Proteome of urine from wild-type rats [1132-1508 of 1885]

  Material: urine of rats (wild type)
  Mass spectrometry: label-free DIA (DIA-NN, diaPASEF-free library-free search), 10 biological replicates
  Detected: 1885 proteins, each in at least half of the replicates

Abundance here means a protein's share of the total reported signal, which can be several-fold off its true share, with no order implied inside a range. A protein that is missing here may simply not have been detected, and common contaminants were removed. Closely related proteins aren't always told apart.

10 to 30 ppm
gene,description
AABR07034730.2,Ig-like domain-containing protein
Abcc4,ATP-binding cassette subfamily C member 4
Abi1,Abl interactor 1
Abo,Histo-blood group ABO system transferase 1
Ace2,Angiotensin-converting enzyme 2
Adgrg1,Adhesion G-protein coupled receptor G1
Akap2,A-kinase anchor protein 2
Alad,Delta-aminolevulinic acid dehydratase
Angptl4,Angiopoietin-related protein 4
Ano6,
Anxa5,Annexin A5
Arf5,ADP-ribosylation factor 5
Arf6,ADP-ribosylation factor 6
As3mt,Arsenite methyltransferase
Aspdh,Aspartate dehydrogenase domain-containing protein
Atp5po,"ATP synthase peripheral stalk subunit OSCP, mitochondrial"
B3galt5,Hexosyltransferase
Bhmt,Betaine--homocysteine S-methyltransferase 1
Brox,BRO1 domain-containing protein BROX
C1r,Complement C1r subcomponent
Cct4,T-complex protein 1 subunit delta
Cd151,CD151 antigen
Cdc37,Hsp90 co-chaperone Cdc37
Celsr2,"Cadherin, EGF LAG seven-pass G-type receptor 2"
Chmp6,Charged multivesicular body protein 6
Clec5a,C-type lectin domain family 5 member A
Colec12,Collectin-12
Copb2,Coatomer subunit beta'
Coro7,Coronin-7
Cracdl,CRACD like
Cspg4b,Chondroitin sulfate proteoglycan 4B
Ctsd,
Cystm1,Cysteine-rich and transmembrane domain-containing protein 1
D4A3L8,
D4ABY7,
Dnase2,Deoxyribonuclease-2-alpha
Dnase2b,Deoxyribonuclease-2-beta
Efna1,Ephrin-A1
Epha1,Ephrin type-A receptor 1
Fgb,Fibrinogen beta chain
Flnc,Filamin-C
Flrt1,Leucine-rich repeat transmembrane protein FLRT1
Flrt2,Leucine-rich repeat transmembrane protein FLRT2
Fxyd2,Sodium/potassium-transporting ATPase subunit gamma
Galc,Galactocerebrosidase
Gamt,Guanidinoacetate N-methyltransferase
Gfus,GDP-L-fucose synthase
Glo1,Lactoylglutathione lyase
Gmppb,
Got2,"Aspartate aminotransferase, mitochondrial"
Gpd1l,Glycerol-3-phosphate dehydrogenase [NAD(+)]
Grtp1,Growth hormone-regulated TBC protein 1
Gstz1,Maleylacetoacetate isomerase
Hars1,"Histidine--tRNA ligase, cytoplasmic"
Hsp90b1,Endoplasmin
Hspa2,Heat shock-related 70 kDa protein 2
Hspa9,"Stress-70 protein, mitochondrial"
Ide,Insulin-degrading enzyme
Igf2r,Cation-independent mannose-6-phosphate receptor
Itgb1,Integrin beta-1
Kif3a,Kinesin-like protein
Kif5b,Kinesin-1 heavy chain
Kirrel1,Kin of IRRE-like protein 1
Klk14,Kallikrein related-peptidase 14
Lipo1,Lipase
Lyn,Tyrosine-protein kinase Lyn
Man2b2,Alpha-mannosidase
Map2k2,Dual specificity mitogen-activated protein kinase kinase 2
Mapk14,Mitogen-activated protein kinase 14
Mapk3,Mitogen-activated protein kinase 3
Mapt,Microtubule-associated protein tau
Mdh2,"Malate dehydrogenase, mitochondrial"
Mindy3,Ubiquitin carboxyl-terminal hydrolase MINDY
Mup4,
Myo5b,Unconventional myosin-Vb
Naxe,NAD(P)H-hydrate epimerase
Nmral1,NmrA-like family domain-containing protein 1
Npc2,NPC intracellular cholesterol transporter 2
Nudt5,ADP-sugar pyrophosphatase
Nxpe4,NXPE family member 4
Obp2a,
Otub1,Ubiquitin thioesterase OTUB1
P08932,T-kininogen 2
Pcdh19,Protocadherin-19
Pdcd10,Programmed cell death protein 10
Pdlim5,PDZ and LIM domain protein 5
Pgpep1,Pyroglutamyl-peptidase 1
Phactr4,Phosphatase and actin regulator 4
Pik3cb,"Phosphatidylinositol 4,5-bisphosphate 3-kinase catalytic subunit beta isoform"
Pinlyp,Phospholipase A2 inhibitor and Ly6/Plaur domain containing
Pip4k2c,Phosphatidylinositol 5-phosphate 4-kinase type-2 gamma
Plcb3,"1-phosphatidylinositol 4,5-bisphosphate phosphodiesterase beta-3"
Prep,Prolyl endopeptidase
Prkar1a,cAMP-dependent protein kinase type I-alpha regulatory subunit
Proc,Vitamin K-dependent protein C
Psma7,Proteasome subunit alpha type-7
Psmd5,26S proteasome non-ATPase regulatory subunit 5
Rab23,Ras-related protein Rab-23
Rab4b,Ras-related protein Rab-4B
Rab6a,Ras-related protein Rab-6A
Racgap1,Rac GTPase-activating protein 1
RGD1566085,
Rheb,GTP-binding protein Rheb
Robo4,Roundabout homolog 4
Rpl18,Large ribosomal subunit protein eL18
Rps6,Small ribosomal subunit protein eS6
Rps8,Small ribosomal subunit protein eS8
Rtn4r,Reticulon-4 receptor
S100a11,Protein S100-A11
Sectm1a,Secreted and transmembrane 1A
Selenoo,
Serping1,Plasma protease C1 inhibitor
Sfrp2,Secreted frizzled-related protein 2
Sgta,Small glutamine-rich tetratricopeptide repeat-containing protein alpha
Slc2a3,"Solute carrier family 2, facilitated glucose transporter member 3"
Slc34a2,Sodium-dependent phosphate transport protein 2B
Slc5a11,Sodium/myo-inositol cotransporter 2
Slc6a6,Sodium- and chloride-dependent taurine transporter
Slk,STE20-like serine/threonine-protein kinase
Sorl1,Sortilin-related receptor
Sort1,Sortilin
Src,Proto-oncogene tyrosine-protein kinase Src
Stam,Signal transducing adaptor molecule
Stmn1,Stathmin
Sult2b1,Sulfotransferase 2B1
Susd3,Sushi domain containing 3
Svs3a,Seminal vesicle secretory protein 3A
Tagln2,Transgelin-2
Tbca,Tubulin-specific chaperone A
Ttyh3,Protein tweety homolog
Vps4a,Vacuolar protein sorting-associated protein 4A
Znrf2,E3 ubiquitin-protein ligase ZNRF2

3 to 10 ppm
symbol,name
A0A0G2K4I8,
Abce1,ATP binding cassette subfamily E member 1
Acat2,"Acetyl-CoA acetyltransferase, cytosolic"
Acp3,Prostatic acid phosphatase
Acsl4,Long-chain-fatty-acid--CoA ligase 4
Adsl,Adenylosuccinate lyase
Ahcyl1,S-adenosylhomocysteine hydrolase-like protein 1
Ahsa1,Activator of 90 kDa heat shock protein ATPase homolog 1
Akap4,A-kinase anchor protein 4
Alcam,CD166 antigen
Aldh6a1,"Methylmalonate-semialdehyde/malonate-semialdehyde dehydrogenase [acylating], mitochondrial"
Ampd2,AMP deaminase 2
Ap1b1,AP-1 complex subunit beta-1
Apoa2,Apolipoprotein A-II
Apoa4,Apolipoprotein A-IV
Araf,Serine/threonine-protein kinase A-Raf
Arl6,ADP-ribosylation factor-like protein 6
Arpc5l,Actin-related protein 2/3 complex subunit 5-like protein
C2,Complement C2
Ca3,Carbonic anhydrase 3
Capg,Macrophage-capping protein
Capn1,Calpain-1 catalytic subunit
Capns1,Calpain small subunit 1
Car15,carbonic anhydrase
Ccn2,CCN family member 2
Cd47,Leukocyte surface antigen CD47
Cela1,Chymotrypsin-like elastase family member 1
Ces5a,Carboxylesterase 5A
Cfi,Complement factor I
Chmp1a,Charged multivesicular body protein 1A
Chp1,Calcineurin B homologous protein 1
Ckb,Creatine kinase B-type
Cln5,Bis(monoacylglycero)phosphate synthase CLN5
Coasy,Bifunctional coenzyme A synthase
Col14a1,Collagen alpha-1(XIV) chain
Col18a1,Collagen type XVIII alpha 1 chain
Col1a1,Collagen alpha-1(I) chain
Comp,Cartilage oligomeric matrix protein
Copa,Coatomer subunit alpha
Coro1c,Coronin
Cox4i1,"Cytochrome c oxidase subunit 4 isoform 1, mitochondrial"
Cox5b,"Cytochrome c oxidase subunit 5B, mitochondrial"
Cox6b2,Cytochrome c oxidase subunit 6B2
Cpa4,Carboxypeptidase A4
Cpb2,Carboxypeptidase B2
Cpd,Carboxypeptidase D
Cpne1,Copine-1
Crp,C-reactive protein
Cse1l,Exportin-2
Csnk2a1,Casein kinase II subunit alpha
Ctsf,Cathepsin F
Cttn,Src substrate cortactin
Cycs,"Cytochrome c, somatic"
Cyfip1,Cytoplasmic FMR1-interacting protein
Cyp2d1,Cytochrome P450 2D1
Cys1,Cystin 1
D3ZC54,
Dars1,"Aspartate--tRNA ligase, cytoplasmic"
Dbnl,Drebrin-like protein
Dglucy,"D-glutamate cyclase, mitochondrial"
Dlst,"Dihydrolipoyllysine-residue succinyltransferase component of 2-oxoglutarate dehydrogenase complex, mitochondrial"
Dnaja1,DnaJ homolog subfamily A member 1
Dnaja2,DnaJ homolog subfamily A member 2
Dnajb11,DnaJ homolog subfamily B member 11
Dnajb2,LOC689593 protein
Dnajb9,DnaJ homolog subfamily B member 9
Dnajc3,DnaJ homolog subfamily C member 3
Dnm2,Dynamin-2
Dusp3,Dual specificity protein phosphatase
Dync1li1,Cytoplasmic dynein 1 light intermediate chain 1
Egfr,Receptor protein-tyrosine kinase
Ehd4,EH-domain containing 4
Eif4g2,
Eif5,Eukaryotic translation initiation factor 5
Elfn1,Extracellular leucine-rich repeat and fibronectin type III domain containing 1
Emilin1,Elastin microfibril interfacer 1
Entpd5,Ectonucleoside triphosphate diphosphohydrolase 5
Exoc7,Exocyst complex component 7
F12,Coagulation factor XII
Fabp9,Fatty acid-binding protein 9
Fbln1,Fibulin-1
Fbxo6,F-box only protein 6
Fga,Fibrinogen alpha chain
Fgl1,Fibrinogen-like protein 1
Fkbp5,
Flvcr2,Choline/ethanolamine transporter FLVCR2
Frem2,FRAS1 related extracellular matrix 2
Ftcd,Formimidoyltransferase-cyclodeaminase
Fuca2,Plasma alpha-L-fucosidase
Galnt18,Polypeptide N-acetylgalactosaminyltransferase
Gbe1,"1,4-alpha-glucan branching enzyme"
Gcnt2,Glucosaminyl (N-acetyl) transferase 2
Gda,Guanine deaminase
Glrx,Glutaredoxin-1
Gng13,G protein subunit gamma 13
Gnmt,Glycine N-methyltransferase
Gp1ba,Platelet glycoprotein Ib alpha chain
Hdac6,Protein deacetylase HDAC6
Hddc2,5'-deoxynucleotidase HDDC2
Hmbs,Porphobilinogen deaminase
Hspa12a,Heat shock 70 kDa protein 12A
Il2rg,
Impa1,Inositol monophosphatase 1
Inhbc,Inhibin beta C chain
Isyna1,Inositol-3-phosphate synthase 1
Itm2b,Integral membrane protein 2B
Kmo,Kynurenine 3-monooxygenase
Kpna4,Importin subunit alpha
Kpnb1,Importin subunit beta-1
Krt18,"Keratin, type I cytoskeletal 18"
Lamc2,Laminin subunit gamma 2
Lcp1,Lymphocyte cytosolic protein 1
Lekr1,"Leucine, glutamate and lysine rich 1"
Lgals3bp,Galectin-3-binding protein
Lman1,Protein ERGIC-53
Lmo7,LIM domain 7
LOC100361907,
Loxl4,Lysyl oxidase homolog 4
Lrba,Lipopolysaccharide-responsive and beige-like anchor protein
Lrrc57,Leucine-rich repeat-containing protein 57
Lrtm2,Leucine-rich repeats and transmembrane domains 2
Lypla1,Acyl-protein thioesterase 1
Mapre1,Microtubule-associated protein RP/EB family member 1
Mat2b,Methionine adenosyltransferase 2 subunit beta
Mcts1,Malignant T-cell-amplified sequence 1
Mfsd4b,Sodium-dependent glucose transporter 1
Mgat5,"Alpha-1,6-mannosylglycoprotein 6-beta-N-acetylglucosaminyltransferase A"
Mpi,Mannose-6-phosphate isomerase
Mras,Ras-related protein M-Ras
Msln,Mesothelin
Mtap,S-methyl-5'-thioadenosine phosphorylase
Mvp,Major vault protein
Myo7a,Myosin VIIA
Nars1,"Asparagine--tRNA ligase, cytoplasmic"
Nat1,Arylamine N-acetyltransferase 1
Nat8b/Nat8f1,N-acetyltransferase 8B
Ncam1,Neural cell adhesion molecule 1
Nectin1,Nectin-1
Nectin3,Nectin cell adhesion molecule 3
Nedd4,E3 ubiquitin-protein ligase NEDD4
Nherf4,NHERF family PDZ scaffold protein 4
Nhlrc2,NHL repeat-containing protein 2
Npepl1,Aminopeptidase-like 1
Nsf,Vesicle-fusing ATPase
Osbp,Oxysterol-binding protein
Osbpl1a,Oxysterol-binding protein-related protein 1
Pabpc1,Polyadenylate-binding protein 1
Pacsin3,Protein kinase C and casein kinase substrate in neurons 3
Pafah1b2,Platelet-activating factor acetylhydrolase IB subunit alpha2
Pak2,Serine/threonine-protein kinase PAK 2
Papss2,3'-phosphoadenosine 5'-phosphosulfate synthase 2
Pcbd1,Pterin-4-alpha-carbinolamine dehydratase
Pcyt2,Ethanolamine-phosphate cytidylyltransferase
Pfkfb4,"6-phosphofructo-2-kinase/fructose-2,6-bisphosphatase 4"
Pfkl,"ATP-dependent 6-phosphofructokinase, liver type"
Pgam2,Phosphoglycerate mutase 2
Pgghg,Protein-glucosylgalactosylhydroxylysine glucosidase
Pgm1,
Pip4k2a,Phosphatidylinositol 5-phosphate 4-kinase type-2 alpha
Pitpnb,Phosphatidylinositol transfer protein beta isoform
Plat,Tissue-type plasminogen activator
Plcb1,"1-phosphatidylinositol 4,5-bisphosphate phosphodiesterase beta-1"
Plod2,"Procollagen-lysine,2-oxoglutarate 5-dioxygenase 2"
Pls3,Plastin-3
Plxdc2,Plexin domain containing 2
Plxnb2,Plexin B2
Ppp1cc,Serine/threonine-protein phosphatase PP1-gamma catalytic subunit
Prkcd,Protein kinase C delta type
Prkcsh,Glucosidase 2 subunit beta
Procr,Endothelial protein C receptor
Prss30,Serine protease 30
Psma1,Proteasome subunit alpha type-1
Psma3,Proteasome subunit alpha type-3
Psmd13,26S proteasome non-ATPase regulatory subunit 13
Ptpn6,Tyrosine-protein phosphatase non-receptor type 6
Ptprj,Receptor-type tyrosine-protein phosphatase eta
Pyroxd2,Pyridine nucleotide-disulfide oxidoreductase domain-containing protein 2
Rab11fip3,NME/NM23 nucleoside diphosphate kinase 4
Rab34,Ras-related protein Rab-34
Rab3c,Ras-related protein Rab-3C
Rap1gds1,Rap1 GTPase-GDP dissociation stimulator 1
Renbp,N-acylglucosamine 2-epimerase
Rhob,Rho-related GTP-binding protein RhoB
Rhoc,"Ras homolog gene family, member C"
Rhpn1,
Rlc-a/Myl12b,Myosin regulatory light chain RLC-A
Rnase3,Eosinophil cationic protein
Rnf149,Ring finger protein 149
Rp2,Protein XRP2
Rpl11,Large ribosomal subunit protein uL5
Rpl4,Large ribosomal subunit protein uL4
Rps13,Small ribosomal subunit protein uS15
Rps15,Small ribosomal subunit protein uS19
Rps19,Small ribosomal subunit protein eS19
Rps7,Small ribosomal subunit protein eS7
RT1-CE5,"RT1 class I, CE7"
Rtn4rl1,Reticulon-4 receptor-like 1
S100a13,
S100a4,Protein S100-A4
S100vp,"S100 calcium-binding protein, ventral prostate"
Samm50,Sorting and assembly machinery component 50 homolog
Sbds,Ribosome maturation protein SBDS
Sdf4,45 kDa calcium-binding protein
Sema5a,Semaphorin-5A
Septin7,Septin-7
Serpina10,Protein Z-dependent protease inhibitor
Shpk,
Slc12a1,Solute carrier family 12 member 1
Slc13a3,Na(+)/dicarboxylate cotransporter 3
Slc22a25,"Solute carrier family 22, member 25"
Slc22a6,Solute carrier family 22 member 6
Slc9a3,Sodium/hydrogen exchanger 3
Slitrk6,"SLIT and NTRK-like family, member 6"
Smpd1,Sphingomyelin phosphodiesterase
Snd1,Staphylococcal nuclease domain-containing protein 1
Snf8,Vacuolar-sorting protein SNF8
Snx1,Sorting nexin-1
Snx5,Sorting nexin-5
Snx6,Sorting nexin
Sphk2,
Sptan1,"Spectrin alpha chain, non-erythrocytic 1"
St3gal6,"Type 2 lactosamine alpha-2,3-sialyltransferase"
St6galnac2,"alpha-N-acetylgalactosaminide alpha-2,6-sialyltransferase"
Stam2,Signal transducing adapter molecule 2
Stat1,Signal transducer and activator of transcription 1
Svs5,Seminal vesicle secretory protein 5
Tars1,threonine--tRNA ligase
Tcp1,T-complex protein 1 subunit alpha
Tgfbr3,Transforming growth factor beta receptor type 3
Thop1,Thimet oligopeptidase
Thy1,Thy-1 membrane glycoprotein
Tie1,Tyrosine-protein kinase receptor Tie-1
Timd2,T-cell immunoglobulin and mucin domain-containing protein 2
Tor1b,
Tpk1,Thiamine pyrophosphokinase
Trem2,Triggering receptor expressed on myeloid cells 2
Ttc36,Tetratricopeptide repeat protein 36
Tuba3a,Tubulin alpha-3 chain
Uap1l1,UDP-N-acetylhexosamine pyrophosphorylase-like protein 1
Ufm1,Ubiquitin-fold modifier 1
Vamp3/Vamp2,Vesicle-associated membrane protein 3
Vcl,Vinculin
Vdac3,Non-selective voltage-gated ion channel VDAC3
Ykt6,Synaptobrevin homolog YKT6
Zpbp,Zona pellucida binding protein